## Staphylococcus aureus ligA, DNA ligase

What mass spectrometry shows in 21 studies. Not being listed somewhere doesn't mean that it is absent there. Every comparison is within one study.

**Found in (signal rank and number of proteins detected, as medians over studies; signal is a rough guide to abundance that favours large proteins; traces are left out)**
* cultured cells: #410 of 1300 (20 studies, middle half 290 to 630)

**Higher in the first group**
* 6 µM L15 (5 h) vs DMSO, in Staphylococcus aureus USA300 Lac (JE2) cells: 1.8-fold (n=4)

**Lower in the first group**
* 16 h vs 3 h of growth, in cells of Staphylococcus aureus USA300 LAC grown in TSB: 1.7-fold (n=4)
* 16 h vs 3 h of growth, in secreted proteins from Staphylococcus aureus USA300 LAC cultures grown in TSB: 2.9-fold (n=4)
* TiO2 nanotube surface vs plain 3D-printed titanium surface, in Staphylococcus aureus NCTC 8325 bacteria adhered to 3D-printed Ti-6Al-4V ELI surfaces for 8 h: 2-fold (n=3)